**Chlorocebus sabaeus ECH1 Enoyl-CoA hydratase 1**

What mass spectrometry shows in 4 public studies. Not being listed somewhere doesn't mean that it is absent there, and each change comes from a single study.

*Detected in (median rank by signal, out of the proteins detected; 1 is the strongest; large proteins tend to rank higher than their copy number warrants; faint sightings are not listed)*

Vero E6 cells (Chlorocebus sabaeus with Severe acute respiratory syndrome coronavirus 2)  rank 860 of 4400 (3 studies, 820 to 1700)
COS-7 cells  rank 2000 of 7900 (1 study)
Vero E6 cells  rank 1700 of 5100 (2 studies, 880 to 2500)